== I79_013152 Flotillin, Cricetulus griseus ==

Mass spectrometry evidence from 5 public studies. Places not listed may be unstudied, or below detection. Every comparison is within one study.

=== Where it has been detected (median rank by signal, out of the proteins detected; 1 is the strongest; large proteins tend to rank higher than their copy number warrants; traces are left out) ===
CHO-K1 cells | no. 1000 of 4400 (3 studies, 630 to 1600)
CHO-K1GS cells | no. 1100 of 4700 (1 study)
V79 cells | no. 870 of 2200 (1 study)

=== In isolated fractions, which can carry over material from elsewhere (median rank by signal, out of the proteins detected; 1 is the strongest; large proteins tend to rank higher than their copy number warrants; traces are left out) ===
CHO cells, subcellular fractions pooled | no. 240 of 4600 (1 study)